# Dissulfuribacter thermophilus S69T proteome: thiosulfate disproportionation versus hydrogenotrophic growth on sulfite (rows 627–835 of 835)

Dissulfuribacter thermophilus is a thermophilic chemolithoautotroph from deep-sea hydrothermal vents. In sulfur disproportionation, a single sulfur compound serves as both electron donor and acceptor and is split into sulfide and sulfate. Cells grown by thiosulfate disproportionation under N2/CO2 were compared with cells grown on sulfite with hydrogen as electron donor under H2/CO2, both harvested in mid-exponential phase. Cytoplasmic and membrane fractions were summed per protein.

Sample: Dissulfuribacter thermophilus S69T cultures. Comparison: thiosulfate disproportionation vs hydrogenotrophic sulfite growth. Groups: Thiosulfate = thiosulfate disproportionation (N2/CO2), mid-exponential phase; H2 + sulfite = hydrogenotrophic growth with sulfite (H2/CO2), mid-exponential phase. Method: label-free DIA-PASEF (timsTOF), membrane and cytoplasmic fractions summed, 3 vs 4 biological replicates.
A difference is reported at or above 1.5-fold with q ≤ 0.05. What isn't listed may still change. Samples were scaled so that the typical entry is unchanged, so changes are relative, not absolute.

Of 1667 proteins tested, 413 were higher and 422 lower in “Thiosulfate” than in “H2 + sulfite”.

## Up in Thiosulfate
DUF2250 domain-containing protein (DBT_0488) [A0A1B9F7Y8]: 1.9-fold; Iron-sulfur cluster assembly ATPase protein SufC (DBT_0931) [A0A1B9F6Q7]: 1.9-fold; GAF domain protein (DBT_1287) [A0A1B9F5E8]: 1.9-fold; Nitrate reductase (napA) [A0A1B9F2U9]: 1.9-fold; Dephospho-CoA kinase (coaE) [A0A1B9F4L7]: 1.9-fold; CO dehydrogenase accessory protein CooC (Nickel insertion) (DBT_2062) [A0A1B9F3M6]: 1.9-fold; S-adenosylmethionine:tRNA ribosyltransferase-isomerase (queA) [A0A1B9F3U3]: 1.9-fold; 3-isopropylmalate dehydratase small subunit (leuD) [A0A1B9F572]: 1.9-fold; UDP-glucose 4-epimerase (DBT_1898) [A0A1B9F434]: 1.9-fold; Manganese transport regulator (DBT_1089) [A0A1B9F5Z5]: 1.9-fold; Formylmethanofuran dehydrogenase subunit E (DBT_1056) [A0A1B9F7C4]: 1.9-fold; Enoyl-[acyl-carrier-protein] reductase (DBT_2200) [A0A1B9F3Y1]: 1.9-fold; N-(5'-phosphoribosyl)anthranilate isomerase (trpF) [A0A1B9F842]: 1.8-fold; Uncharacterized protein (DBT_2390) [A0A1B9F2Z2]: 1.8-fold; Rubisco activation protein CbbQ (DBT_1863) [A0A1B9F4L9]: 1.8-fold; Methionine biosynthesis protein MetW (DBT_1360) [A0A1B9F5L5]: 1.8-fold; Uncharacterized protein (DBT_2283) [A0A1B9F384]: 1.8-fold; DUF499 domain-containing protein (DBT_0424) [A0A1B9F7R6]: 1.8-fold; Sigma-54 dependent response regulator (DBT_1622) [A0A1B9F5D9]: 1.8-fold; Ribosomal RNA large subunit methyltransferase H (rlmH) [A0A1B9F8T4]: 1.8-fold; Uncharacterized protein (DBT_1401) [A0A1B9F5P9]: 1.8-fold; Queuine tRNA-ribosyltransferase (tgt) [A0A1B9F9F7]: 1.8-fold; Peroxiredoxin (DBT_0019) [A0A1B9F8G4]: 1.8-fold; Molybdenum cofactor biosynthesis protein MoaB (DBT_0635) [A0A1B9F8H1]: 1.8-fold; Ribose 5-phosphate isomerase B (DBT_0833) [A0A1B9F7H6]: 1.8-fold; Lysine 2,3-aminomutase (DBT_0534) [A0A1B9F831]: 1.8-fold; Aminotransferase (DBT_0046) [A0A1B9F8G3]: 1.8-fold; Additional component NikL of nickel ECF transporter (DBT_1262) [A0A1B9F6T4]: 1.8-fold.
HMA domain-containing protein (DBT_2041) [A0A1B9F3K5]: 1.8-fold; Inositol-1-phosphate synthase (DBT_0360) [A0A1B9F9I5]: 1.8-fold; Glutamate-1-semialdehyde 2,1-aminomutase (hemL) [A0A1B9F7B0]: 1.8-fold; UvrABC system protein B (uvrB) [A0A1B9F790]: 1.8-fold; Uncharacterized protein (DBT_2405) [A0A1B9F2Q0]: 1.7-fold; Type IV fimbriae expression regulatory protein PilR (DBT_1626) [A0A1B9F5F5]: 1.7-fold; Cytochrome c domain-containing protein (DBT_1167) [A0A1B9F691]: 1.7-fold; Type II secretion system core protein G (DBT_0128) [A0A1B9F950]: 1.7-fold; Ribulose-5-phosphate 4-epimerase (DBT_2229) [A0A1B9F347]: 1.7-fold; histidine kinase (DBT_0302) [A0A1B9F9F1]: 1.7-fold; PilZ domain-containing protein (DBT_1624) [A0A1B9F5B1]: 1.7-fold; phosphoribosylglycinamide formyltransferase 1 (DBT_1408) [A0A1B9F651]: 1.7-fold; 2-keto-3-deoxy-D-arabino-heptulosonate-7-phosphate synthase I beta (DBT_0625) [A0A1B9F8G1]: 1.7-fold; Thioredoxin reductase (DBT_1215) [A0A1B9F687]: 1.7-fold; UDP-glucose dehydrogenase (DBT_1590) [A0A1B9F5I6]: 1.7-fold; PD-(D/E)XK endonuclease-like domain-containing protein (DBT_1372) [A0A1B9F5N8]: 1.7-fold; Energy conserving hydrogenase Eha associated protein (Protein R) (DBT_1645) [A0A1B9F4J3]: 1.7-fold; Putative signal-transduction protein containing cAMP-binding and CBS domains (DBT_0591) [A0A1B9F865]: 1.7-fold; 3-oxoacyl-[acyl-carrier protein] reductase (DBT_0404) [A0A1B9F9J0]: 1.7-fold; Cytochrome c family protein (DBT_1034) [A0A1B9F724]: 1.7-fold; Adenylyl-sulfate kinase (cysC) [A0A1B9F7H7]: 1.7-fold; dTDP-4-dehydrorhamnose reductase (DBT_1659) [A0A1B9F4W3]: 1.7-fold; Hydroxyacylglutathione hydrolase (DBT_1216) [A0A1B9F6A5]: 1.7-fold; Protein-L-isoaspartate O-methyltransferase (pcm) [A0A1B9F3J0]: 1.7-fold; 3-methyl-2-oxobutanoate hydroxymethyltransferase (panB) [A0A1B9F849]: 1.7-fold; RNA methyltransferase, TrmA family (DBT_0382) [A0A1B9F9M3]: 1.7-fold; L-aspartate oxidase (DBT_0751) [A0A1B9F7D0]: 1.7-fold; Diaminopimelate decarboxylase (lysA) [A0A1B9F8Q3]: 1.7-fold.
HD-hydrolase domain (DBT_1420) [A0A1B9F5S5]: 1.7-fold; Uncharacterized protein (DBT_1631) [A0A1B9F5Q6]: 1.7-fold; histidine kinase (DBT_0327) [A0A1B9F9C6]: 1.7-fold; ATP-grasp domain-containing protein (DBT_1616) [A0A1B9F5E4]: 1.7-fold; Aminopeptidase (DBT_0297) [A0A1B9F992]: 1.7-fold; Carbon monoxide dehydrogenase (DBT_1664) [A0A1B9F4J2]: 1.7-fold; Adenylosuccinate lyase (DBT_0160) [A0A1B9F8X7]: 1.7-fold; Flagellar protein FlbB (DBT_1670) [A0A1B9F4X7]: 1.6-fold; Phosphoglycolate phosphatase (DBT_1344) [A0A1B9F624]: 1.6-fold; Fibronectin type III domain protein (DBT_2335) [A0A1B9F312]: 1.6-fold; Secondary thiamine-phosphate synthase enzyme (DBT_1866) [A0A1B9F4F1]: 1.6-fold; Acetylornithine aminotransferase (argD) [A0A1B9F7J7]: 1.6-fold; Orotidine 5'-phosphate decarboxylase (pyrF) [A0A1B9F467]: 1.6-fold; Gamma-glutamyl phosphate reductase (proA) [A0A1B9F7Q9]: 1.6-fold; Uncharacterized protein (DBT_2078) [A0A1B9F3N0]: 1.6-fold; Swt1-like HEPN domain-containing protein (DBT_1840) [A0A1B9F4C5]: 1.6-fold; Transcriptional regulator, LysR family (DBT_1355) [A0A1B9F5N9]: 1.6-fold; Glycine--tRNA ligase alpha subunit (glyQ) [A0A1B9F6S0]: 1.6-fold; Chemotaxis protein CheX (DBT_2186) [A0A1B9F3E0]: 1.6-fold; Uncharacterized protein (DBT_0009) [A0A1B9F8F3]: 1.6-fold; Chemotaxis regulator-transmits chemoreceptor signals to flagelllar motor components CheY (DBT_0548) [A0A1B9F844]: 1.6-fold; Uncharacterized protein (DBT_2044) [A0A1B9F3R3]: 1.6-fold; Xylose isomerase-like TIM barrel domain-containing protein (DBT_0568) [A0A1B9F866]: 1.6-fold; Adenosine deaminase, alternative form (DBT_0678) [A0A1B9F791]: 1.6-fold; Triosephosphate isomerase (tpiA) [A0A1B9F3Q7]: 1.6-fold; CinA-like protein (DBT_0755) [A0A1B9F7G1]: 1.6-fold; Peptidase T (DBT_0848) [A0A1B9F7R5]: 1.6-fold; Orotate phosphoribosyltransferase (pyrE) [A0A1B9F8W2]: 1.6-fold.
N-Acetylneuraminate cytidylyltransferase (DBT_2439) [A0A1B9F2U6]: 1.6-fold; Putative DNA methylase (DBT_1152) [A0A1B9F6G6]: 1.6-fold; Anthranilate phosphoribosyltransferase (trpD) [A0A1B9F4V3]: 1.6-fold; Phosphoglucomutase (DBT_1350) [A0A1B9F5K7]: 1.6-fold; Aspartyl/glutamyl-tRNA(Asn/Gln) amidotransferase subunit B (gatB) [A0A1B9F929]: 1.6-fold; Putative deoxyribonuclease YcfH (DBT_0781) [A0A1B9F7F9]: 1.6-fold; Galactose-1-phosphate uridylyltransferase (DBT_0088) [A0A1B9F917]: 1.6-fold; DNA-directed RNA polymerase subunit omega (rpoZ) [A0A1B9F8L9]: 1.6-fold; Diaminopimelate epimerase (dapF) [A0A1B9F8M8]: 1.6-fold; histidine kinase (DBT_1872) [A0A1B9F4G0]: 1.6-fold; Methylene-tetrahydrofolate reductase C terminal (DBT_0879) [A0A1B9F6E6]: 1.5-fold; Proline--tRNA ligase (proS) [A0A1B9F846]: 1.5-fold; Exodeoxyribonuclease III (DBT_1169) [A0A1B9F679]: 1.5-fold; Protein GrpE (grpE) [A0A1B9F6C5]: 1.5-fold; Heterodisulfide reductase, subunit A/methylviologen reducing hydrogenase, subunit delta (DBT_0884) [A0A1B9F6M1]: 1.5-fold; Quinolinate synthase (nadA) [A0A1B9F3D7]: 1.5-fold; Ornithine carbamoyltransferase (DBT_0789) [A0A1B9F7P1]: 1.5-fold; Putative signal transduction protein (DBT_0258) [A0A1B9F9I0]: 1.5-fold; TIGR00725 family protein (DBT_2131) [A0A1B9F3A2]: 1.5-fold; Glutamyl-tRNA(Gln) amidotransferase subunit A (gatA) [A0A1B9F955]: 1.5-fold; Putative Acetyl-CoA synthetase (ADP-forming) alpha and beta chains (DBT_2120) [A0A1B9F3S6]: 1.5-fold; Methyltransferase domain-containing protein (DBT_1057) [A0A1B9F710]: 1.5-fold; histidine kinase (DBT_1528) [A0A1B9F543]: 1.5-fold; Methylthioribose-1-phosphate isomerase (mtnA) [A0A1B9F952]: 1.5-fold; Riboflavin biosynthesis protein RibD (DBT_0333) [A0A1B9F9B6]: 1.5-fold; Dissimilatory sulfite reductase beta subunit (DBT_0322) [A0A1B9F9G9]: 1.5-fold.

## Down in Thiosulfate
Dynamin N-terminal domain-containing protein (DBT_2150) [A0A1B9F3S8]: 1.9-fold; Large ribosomal subunit protein uL11 (rplK) [A0A1B9F4Z2]: 1.9-fold; Diguanylate cyclase (GGDEF domain) with PAS/PAC sensor (DBT_1008) [A0A1B9F6U0]: 1.9-fold; Large ribosomal subunit protein bL25 (rplY) [A0A1B9F657]: 1.9-fold; NADH-quinone oxidoreductase subunit B (nuoB) [A0A1B9F4F5]: 1.9-fold; UDP-3-O-acylglucosamine N-acyltransferase (lpxD) [A0A1B9F4Q0]: 1.9-fold; UDP-3-O-acyl-N-acetylglucosamine deacetylase (lpxC) [A0A1B9F613]: 1.8-fold; ATP synthase subunit beta (atpD) [A0A1B9F7F7]: 1.8-fold; DNA-directed RNA polymerase subunit beta (rpoB) [A0A1B9F595]: 1.8-fold; PilZ domain-containing protein (DBT_0537) [A0A1B9F8D9]: 1.8-fold; NADH-quinone oxidoreductase subunit D (nuoD) [A0A1B9F3V1]: 1.8-fold; Lysine--tRNA ligase (lysS) [A0A1B9F3C3]: 1.8-fold; Tetratricopeptide repeat protein (DBT_1680) [A0A1B9F4Y7]: 1.8-fold; Sulfite reduction-associated complex DsrMKJOP protein DsrK (HmeD) (DBT_0288) [A0A1B9F9K7]: 1.8-fold; Lipoprotein (DBT_0230) [A0A1B9F932]: 1.8-fold; SPOR domain-containing protein (DBT_0222) [A0A1B9F978]: 1.8-fold; Methyltransferase (DBT_1492) [A0A1B9F501]: 1.8-fold; Flagellar L-ring protein (flgH) [A0A1B9F6T3]: 1.8-fold; Phosphoglucosamine mutase (glmM) [A0A1B9F497]: 1.8-fold; Glycosyl transferase, group 2 family protein (DBT_0809) [A0A1B9F7R0]: 1.8-fold; tRNA modification GTPase MnmE (mnmE) [A0A1B9F8Y9]: 1.8-fold; Amphi-Trp domain-containing protein (DBT_1790) [A0A1B9F478]: 1.8-fold; 3-deoxy-D-manno-octulosonic acid transferase (DBT_1527) [A0A1B9F5K0]: 1.8-fold; Uncharacterized protein (DBT_0081) [A0A1B9F8U5]: 1.8-fold; Translation initiation factor IF-3 (infC) [A0A1B9F3W3]: 1.8-fold; General secretion pathway protein D (DBT_1897) [A0A1B9F4F7]: 1.8-fold; UDP-N-acetylmuramoylalanine--D-glutamate ligase (murD) [A0A1B9F4T0]: 1.8-fold; Peptidyl-tRNA hydrolase (DBT_1111) [A0A1B9F6A2]: 1.8-fold.
Heme exporter protein C (DBT_2114) [A0A1B9F3S7]: 1.8-fold; DUF2802 domain-containing protein (DBT_0545) [A0A1B9F881]: 1.8-fold; D-3-phosphoglycerate dehydrogenase (DBT_0646) [A0A1B9F735]: 1.8-fold; Uncharacterized protein (DBT_0918) [A0A1B9F6K7]: 1.8-fold; General secretion pathway protein H (DBT_0123) [A0A1B9F8Q9]: 1.8-fold; Chaperonin GroEL (groEL) [A0A1B9F937]: 1.8-fold; Small-conductance mechanosensitive channel (DBT_0274) [A0A1B9F965]: 1.8-fold; Flagellar P-ring protein (flgI) [A0A1B9F6X5]: 1.8-fold; Cell shape-determining protein MreB (mreB) [A0A1B9F7F3]: 1.8-fold; RNA polymerase sigma factor (DBT_1416) [A0A1B9F5Z2]: 1.8-fold; Glycosyltransferase (DBT_2342) [A0A1B9F2W9]: 1.8-fold; RND efflux system, membrane fusion protein CmeA (DBT_0418) [A0A1B9F7R3]: 1.8-fold; RND efflux system, outer membrane lipoprotein CmeC (DBT_0420) [A0A1B9F7M6]: 1.8-fold; Glutamate racemase (murI) [A0A1B9F9D2]: 1.7-fold; DNA-directed RNA polymerase subunit beta' (rpoC) [A0A1B9F5B8]: 1.7-fold; histidine kinase (DBT_1569) [A0A1B9F5D2]: 1.7-fold; Elongation factor Tu (tuf) [A0A1B9F540]: 1.7-fold; Methylenetetrahydrofolate reductase (DBT_0878) [A0A1B9F6G1]: 1.7-fold; PhoH-like protein (DBT_1498) [A0A1B9F515]: 1.7-fold; RNA polymerase sigma-54 factor RpoN (DBT_2092) [A0A1B9F3Q2]: 1.7-fold; Thiol:disulfide interchange protein DsbC (DBT_1177) [A0A1B9F698]: 1.7-fold; RsbT co-antagonist protein RsbRD N-terminal domain-containing protein (DBT_0286) [A0A1B9F976]: 1.7-fold; RNA binding methyltransferase FtsJ like (DBT_1392) [A0A1B9F5Q7]: 1.7-fold; Uncharacterized protein (DBT_2012) [A0A1B9F422]: 1.7-fold; Flagellar hook protein FlgE (DBT_0083) [A0A1B9F8L5]: 1.7-fold; Riboflavin biosynthesis protein RibBA (ribBA) [A0A1B9F9C9]: 1.7-fold; Multi-sensor hybrid histidine kinase (DBT_1892) [A0A1B9F4H8]: 1.7-fold; Phosphate transport ATP-binding protein PstB (DBT_1721) [A0A1B9F4S5]: 1.7-fold.
Isoprenyl transferase (DBT_0504) [A0A1B9F7Z6]: 1.7-fold; precorrin-2 dehydrogenase (DBT_1190) [A0A1B9F6D7]: 1.7-fold; Large ribosomal subunit protein bL12 (rplL) [A0A1B9F574]: 1.7-fold; Potassium channel protein (DBT_1618) [A0A1B9F5E0]: 1.7-fold; YkgJ family cysteine cluster protein (DBT_1378) [A0A1B9F615]: 1.7-fold; Small-conductance mechanosensitive channel (DBT_1592) [A0A1B9F5B3]: 1.7-fold; Sec-independent protein translocase protein TatC (tatC) [A0A1B9F981]: 1.7-fold; Cytochrome c-type biogenesis protein Ccs1/ResB (DBT_2113) [A0A1B9F4A3]: 1.7-fold; Radical SAM protein (DBT_0325) [A0A1B9F9B9]: 1.7-fold; Large ribosomal subunit protein uL13 (rplM) [A0A1B9F3N9]: 1.7-fold; Phage protein (DBT_0632) [A0A1B9F8E0]: 1.7-fold; Large ribosomal subunit protein uL10 (rplJ) [A0A1B9F505]: 1.7-fold; General secretion pathway protein A (DBT_1578) [A0A1B9F5A0]: 1.7-fold; histidine kinase (DBT_0176) [A0A1B9F8W6]: 1.6-fold; Mobile element protein (DBT_0640) [A0A1B9F8A7]: 1.6-fold; SAM-dependent methyltransferase (DBT_0593) [A0A1B9F8M4]: 1.6-fold; Multimodular transpeptidase-transglycosylase (DBT_2355) [A0A1B9F2W3]: 1.6-fold; histidine kinase (DBT_2463) [A0A1B9F2J2]: 1.6-fold; Type IV fimbrial assembly protein PilC (DBT_0126) [A0A1B9F8Q1]: 1.6-fold; Flagella basal body P-ring formation protein FlgA (DBT_0904) [A0A1B9F6N8]: 1.6-fold; Type II secretion system protein GspC N-terminal domain-containing protein (DBT_1575) [A0A1B9F558]: 1.6-fold; TonB-dependent receptor (DBT_0374) [A0A1B9F9G0]: 1.6-fold; tRNA-2-methylthio-N(6)-dimethylallyladenosine synthase (miaB) [A0A1B9F3P5]: 1.6-fold; Alpha-1,4-N-acetylgalactosamine transferase PglJ (DBT_1511) [A0A1B9F5D7]: 1.6-fold; Putative ABC transporter, periplasmic component YrbD (DBT_1596) [A0A1B9F5C5]: 1.6-fold; Multidrug efflux pump subunit AcrB (DBT_1157) [A0A1B9F681]: 1.6-fold; Pyruvate,phosphate dikinase (DBT_2099) [A0A1B9F3P2]: 1.6-fold; Peptidase, M16 family (DBT_0016) [A0A1B9F8D4]: 1.6-fold.
Molybdopterin oxydoreductase, iron-sulfur subunit B (DBT_1708) [A0A1B9F4Y0]: 1.6-fold; Arsenical-resistance protein ACR3 (DBT_2128) [A0A1B9F381]: 1.6-fold; Ribosomal RNA small subunit methyltransferase H (rsmH) [A0A1B9F4J9]: 1.6-fold; tRNA (Guanine37-N1)-methyltransferase (DBT_1062) [A0A1B9F7H3]: 1.6-fold; Methionine--tRNA ligase (metG) [A0A1B9F734]: 1.6-fold; Tyrosine--tRNA ligase (tyrS) [A0A1B9F762]: 1.6-fold; Probable nicotinate-nucleotide adenylyltransferase (nadD) [A0A1B9F7L1]: 1.6-fold; Phosphate-binding protein (DBT_0585) [A0A1B9F8C2]: 1.5-fold; Phosphoenolpyruvate synthase (DBT_1502) [A0A1B9F510]: 1.5-fold; Acyl carrier protein (acpP) [A0A1B9F7N8]: 1.5-fold; Large ribosomal subunit protein uL6 (rplF) [A0A1B9F564]: 1.5-fold; Beta-ketoacyl-[acyl-carrier-protein] synthase III (fabH) [A0A1B9F7M3]: 1.5-fold; Vitamin K epoxide reductase domain-containing protein (DBT_0120) [A0A1B9F8T8]: 1.5-fold; Glycosyl transferase, group 1 (DBT_1510) [A0A1B9F5B5]: 1.5-fold; Putative transcriptional regulator (DBT_1257) [A0A1B9F6I2]: 1.5-fold.